== B7Z6F7 (cDNA FLJ61705, highly similar to Symplekin) in Homo sapiens ==

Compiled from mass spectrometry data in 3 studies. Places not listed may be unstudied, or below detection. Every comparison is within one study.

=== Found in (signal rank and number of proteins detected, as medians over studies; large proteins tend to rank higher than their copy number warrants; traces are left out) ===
* craniopharyngioma: #2100 of 5300 (1 study)
* hTERT-BJ-5ta fibroblasts: #1400 of 2300 (1 study)
* gingival fibroblasts (Homo sapiens with Human alphaherpesvirus 1): #3200 of 5200 (1 study)